## Proteus mirabilis glyQ Glycine--tRNA ligase alpha subunit

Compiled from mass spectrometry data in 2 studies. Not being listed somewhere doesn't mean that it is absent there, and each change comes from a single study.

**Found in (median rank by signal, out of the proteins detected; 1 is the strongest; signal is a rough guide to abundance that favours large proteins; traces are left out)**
* cultured cells; #480 of 1700 (1 study)
* biofilm (Proteus mirabilis with Escherichia coli); #890 of 5300 (1 study)
* biofilm (Proteus mirabilis with Escherichia coli with Enterococcus faecalis); #980 of 5700 (1 study)
* biofilm (Proteus mirabilis with Enterococcus faecalis); #950 of 5000 (1 study)